tp53rk TP53 regulating kinase, Danio rerio

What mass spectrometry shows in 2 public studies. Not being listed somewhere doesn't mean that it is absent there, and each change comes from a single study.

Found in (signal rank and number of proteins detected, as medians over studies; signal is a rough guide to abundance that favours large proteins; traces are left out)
  liver [rank 1000 of 5200 (1 study)]
  atrium [rank 2300 of 5300 (1 study)]
  ventricle [rank 2700 of 5000 (1 study)]